## Calmodulin-binding protein 60 C (CBP60C) in Arabidopsis thaliana

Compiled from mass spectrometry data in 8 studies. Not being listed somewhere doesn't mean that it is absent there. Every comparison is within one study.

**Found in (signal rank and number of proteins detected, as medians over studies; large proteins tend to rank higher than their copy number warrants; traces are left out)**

  root; no. 3300 of 6600 (3 studies, 2300 to 3900)
  seedling; no. 4200 of 6800 (1 study)

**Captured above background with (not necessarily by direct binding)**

  TRB1-GFP pull-down vs EDS1-GFP background control, in anti-GFP pull-downs from nuclei-enriched extracts of leaves of transgenic Arabidopsis thaliana plants: 4.5× (n=3)
  VRN1-FLAG line #37 IP vs IP in wild type without the transgene, in anti-FLAG immunoprecipitates from crosslinked nuclei of Arabidopsis thaliana seedlings: 3.3× (n=2)
  AHA-labelled click enrichment vs no-AHA control, in click-enriched newly synthesized proteins from Arabidopsis thaliana seedlings: 5× (n=4)
  AP1 pull-down vs YFP alone, in GFP-trap pull-downs from nuclei of Arabidopsis thaliana shoot tissue: 5.9× (n=3)
  CHR4 pull-down vs YFP alone, in GFP-trap pull-downs from nuclei of Arabidopsis thaliana shoot tissue: 13× (n=3)